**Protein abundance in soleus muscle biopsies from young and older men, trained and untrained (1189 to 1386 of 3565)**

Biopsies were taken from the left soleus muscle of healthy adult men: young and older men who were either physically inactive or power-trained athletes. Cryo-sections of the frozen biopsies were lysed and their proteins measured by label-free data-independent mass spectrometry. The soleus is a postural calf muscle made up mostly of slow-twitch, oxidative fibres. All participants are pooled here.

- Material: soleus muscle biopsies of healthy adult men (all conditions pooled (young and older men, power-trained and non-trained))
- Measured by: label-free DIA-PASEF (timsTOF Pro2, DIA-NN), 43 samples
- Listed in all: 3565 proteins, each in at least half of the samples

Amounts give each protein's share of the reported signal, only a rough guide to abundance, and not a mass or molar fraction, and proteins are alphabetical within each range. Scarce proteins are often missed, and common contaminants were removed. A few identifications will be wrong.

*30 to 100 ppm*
symbol	protein name
A1BG	Alpha-1B-glycoprotein
AARSD1	Alanyl-tRNA editing protein Aarsd1
ABCB7	Iron-sulfur clusters transporter ABCB7, mitochondrial
ACLY	ATP-citrate synthase
ACSL3	Fatty acid CoA ligase Acsl3
ACSS2	Acetyl-coenzyme A synthetase, cytoplasmic
ACTN1	Alpha-actinin-1
ACTR2	Actin-related protein 2
ADI1	Acireductone dioxygenase
ADRM1	Proteasomal ubiquitin receptor ADRM1
ALAD	Delta-aminolevulinic acid dehydratase
APEX1	DNA repair nuclease/redox regulator APEX1
APOA2	Apolipoprotein A-II
ARF6	ADP-ribosylation factor 6
ARL1	ADP-ribosylation factor-like protein 1
ARL2	ADP-ribosylation factor-like protein 2
ARL3	ADP-ribosylation factor-like protein 3
ART3	Ecto-ADP-ribosyltransferase 3
ATL2	Atlastin-2
ATP6V1A	V-type proton ATPase catalytic subunit A
ATPAF2	ATP synthase mitochondrial F1 complex assembly factor 2
BPGM	Bisphosphoglycerate mutase
BROX	BRO1 domain-containing protein BROX
BST2	Bone marrow stromal antigen 2
BTF3L4	Transcription factor BTF3 homolog 4
C11orf68	UPF0696 protein C11orf68
C9	Complement component C9
CAPZA1	F-actin-capping protein subunit alpha-1
CARM1	Histone-arginine methyltransferase CARM1
CD34	Hematopoietic progenitor cell antigen CD34
CFB	Complement factor B
CFH	Complement factor H
CISD2	CDGSH iron-sulfur domain-containing protein 2
CLIC4	Chloride intracellular channel protein 4
CMA1	Chymase
CNN1	Calponin-1
CNST	Consortin
COL14A1	Collagen alpha-1(XIV) chain
COL18A1	Collagen alpha-1(XVIII) chain
COL5A1	Collagen alpha-1(V) chain
COPS3	COP9 signalosome complex subunit 3
COPS6	COP9 signalosome complex subunit 6
CSDE1	Cold shock domain-containing protein E1
CTBP1	C-terminal-binding protein 1
CTSB	Cathepsin B
CUL1	Cullin-1
CUL4A	Cullin-4A
DAP3	Small ribosomal subunit protein mS29
DCTN2	Dynactin subunit 2
DDX39B	Spliceosome RNA helicase DDX39B
DHRS7B	Dehydrogenase/reductase SDR family member 7B
DRG2	Developmentally-regulated GTP-binding protein 2
DYNC1LI1	Cytoplasmic dynein 1 light intermediate chain 1
ECHDC1	Ethylmalonyl-CoA decarboxylase
ECHDC2	Enoyl-CoA hydratase domain-containing protein 2, mitochondrial
EIF3D	Eukaryotic translation initiation factor 3 subunit D
EIF3H	Eukaryotic translation initiation factor 3 subunit H
EIF3L	Eukaryotic translation initiation factor 3 subunit L
EIF4G2	Eukaryotic translation initiation factor 4 gamma 2
EPB42	Protein 4.2
EPHX2	Bifunctional epoxide hydrolase 2
ERAP1	Endoplasmic reticulum aminopeptidase 1
EWSR1	RNA-binding protein EWS
FAM114A2	Protein FAM114A2
FAT2	Protocadherin Fat 2
FBLN5	Fibulin-5
FDPS	Farnesyl pyrophosphate synthase
FERMT2	Fermitin family homolog 2
FKBP5	Peptidyl-prolyl cis-trans isomerase FKBP5
GARS1	Glycine--tRNA ligase
GART	Trifunctional purine biosynthetic protein adenosine-3
GFM1	Elongation factor G, mitochondrial
GLRX3	Glutaredoxin-3
GNPDA1	Glucosamine-6-phosphate deaminase 1
H6PD	GDH/6PGL endoplasmic bifunctional protein
HAL	Histidine ammonia-lyase
HCCS	Holocytochrome c-type synthase
HDHD2	Haloacid dehalogenase-like hydrolase domain-containing protein 2
HNRNPL	Heterogeneous nuclear ribonucleoprotein L
HSPH1	Heat shock protein 105 kDa
HTATSF1	17S U2 SnRNP complex component HTATSF1
IARS1	Isoleucine--tRNA ligase, cytoplasmic
ILF3	Interleukin enhancer-binding factor 3
IMPDH2	Inosine-5'-monophosphate dehydrogenase 2
ITGB1BP2	Integrin beta-1-binding protein 2
ITIH4	Inter-alpha-trypsin inhibitor heavy chain H4
KCTD12	BTB/POZ domain-containing protein KCTD12
KLHL31	Kelch-like protein 31
KPNA4	Importin subunit alpha-3
LAMB1	Laminin subunit beta-1
LASP1	LIM and SH3 domain protein 1
LIMCH1	LIM and calponin homology domains-containing protein 1
LMAN1	Protein ERGIC-53
LMNB1	Lamin-B1
LSS	Lanosterol synthase
LYPLAL1	Lysophospholipase-like protein 1
MAOA	Amine oxidase [flavin-containing] A
MAPRE2	Microtubule-associated protein RP/EB family member 2
MARS1	Methionine--tRNA ligase, cytoplasmic
MAT2A	S-adenosylmethionine synthase isoform type-2
MATR3	Matrin-3
MCCC1	Methylcrotonoyl-CoA carboxylase subunit alpha, mitochondrial
MCTS1	Malignant T-cell-amplified sequence 1
MECP2	Methyl-CpG-binding protein 2
MGLL	Monoglyceride lipase
MLEC	Malectin
MMAB	Corrinoid adenosyltransferase MMAB
MPC2	Mitochondrial pyruvate carrier 2
MPST	3-mercaptopyruvate sulfurtransferase
MRPL17	Large ribosomal subunit protein bL17m
MRPL39	Large ribosomal subunit protein mL39
MRPS27	Small ribosomal subunit protein mS27
MRPS31	Small ribosomal subunit protein mS31
MRPS34	Small ribosomal subunit protein mS34
MTRES1	Mitochondrial transcription rescue factor 1
MVP	Major vault protein
NANS	N-acetylneuraminate-9-phosphate synthase
NAP1L1	Nucleosome assembly protein 1-like 1
NAXD	ATP-dependent (S)-NAD(P)H-hydrate dehydratase
NCEH1	Neutral cholesterol ester hydrolase 1
NDUFA3	NADH dehydrogenase [ubiquinone] 1 alpha subcomplex subunit 3
NDUFS6	NADH dehydrogenase [ubiquinone] iron-sulfur protein 6, mitochondrial
NEK7	Serine/threonine-protein kinase Nek7
NGLY1	Peptide-N(4)-(N-acetyl-beta-glucosaminyl)asparagine amidase
NME1	Nucleoside diphosphate kinase A
NOL3	Nucleolar protein 3
NT5C	5'(3')-deoxyribonucleotidase, cytosolic type
NUTF2	Nuclear transport factor 2
NXN	Nucleoredoxin
PAICS	Bifunctional phosphoribosylaminoimidazole carboxylase/phosphoribosylaminoimidazole succinocarboxamide synthetase
PARVB	Beta-parvin
PCTP	Phosphatidylcholine transfer protein
PDP1	[Pyruvate dehydrogenase [acetyl-transferring]]-phosphatase 1, mitochondrial
PEPD	Xaa-Pro dipeptidase
PITHD1	PITH domain-containing protein 1
PLPBP	Pyridoxal phosphate homeostasis protein
PMPCB	Mitochondrial-processing peptidase subunit beta
PPID	Peptidyl-prolyl cis-trans isomerase D
PPM1B	Protein phosphatase 1B
PPME1	Protein phosphatase methylesterase 1
PRKCSH	Glucosidase 2 subunit beta
PRR33	Proline-rich protein 33
PSMB7	Proteasome subunit beta type-7
PTGES3	Prostaglandin E synthase 3
PTPN11	Tyrosine-protein phosphatase non-receptor type 11
RAB12	Ras-related protein Rab-12
RAB14	Ras-related protein Rab-14
RBM3	RNA-binding protein 3
RBM8A	RNA-binding protein 8A
RBP4	Retinol-binding protein 4
REEP5	Receptor expression-enhancing protein 5
RNF123	E3 ubiquitin-protein ligase RNF123
RPIA	Ribose-5-phosphate isomerase
RPL11	Large ribosomal subunit protein uL5
RPL13A	Large ribosomal subunit protein uL13
RPL18A	Large ribosomal subunit protein eL20
RPL23	Large ribosomal subunit protein uL14
RPL30	Large ribosomal subunit protein eL30
RPL3L	Ribosomal protein uL3-like
RPN2	Dolichyl-diphosphooligosaccharide--protein glycosyltransferase subunit 2
RPS24	Small ribosomal subunit protein eS24
RPS6KA3	Ribosomal protein S6 kinase alpha-3
RTCA	RNA 3'-terminal phosphate cyclase
RTN4IP1	NAD(P)H oxidoreductase RTN4IP1, mitochondrial
SERPINF1	Pigment epithelium-derived factor
SESN1	Sestrin-1
SETD7	Histone-lysine N-methyltransferase SETD7
SFPQ	Splicing factor, proline- and glutamine-rich
SFXN1	Sideroflexin-1
SH3GLB1	Endophilin-B1
SHMT1	Serine hydroxymethyltransferase, cytosolic
SLC2A1	Solute carrier family 2, facilitated glucose transporter member 1
SMS	Spermine synthase
SNX3	Sorting nexin-3
SPTA1	Spectrin alpha chain, erythrocytic 1
SSB	Lupus La protein
STRAP	Serine-threonine kinase receptor-associated protein
SYNC	Syncoilin
TAGLN2	Transgelin-2
TECR	Very-long-chain enoyl-CoA reductase
TJP1	Tight junction protein 1
TMEM245	Transmembrane protein 245
TMEM70	Transmembrane protein 70, mitochondrial
TMPO	Lamina-associated polypeptide 2, isoforms beta/gamma
TMT1A	Thiol S-methyltransferase TMT1A
TMX1	Thioredoxin-related transmembrane protein 1
TOMM20	Mitochondrial import receptor subunit TOM20 homolog
TPD52L2	Tumor protein D54
TRIM32	E3 ubiquitin-protein ligase TRIM32
UBE2K	Ubiquitin-conjugating enzyme E2 K
UBE2R2	Ubiquitin-conjugating enzyme E2 R2
UBE3A	Ubiquitin-protein ligase E3A
UFM1	Ubiquitin-fold modifier 1
UPF1	Regulator of nonsense transcripts 1
VARS1	Valine--tRNA ligase
VPS26A	Vacuolar protein sorting-associated protein 26A
VPS28	Vacuolar protein sorting-associated protein 28 homolog
VPS35	Vacuolar protein sorting-associated protein 35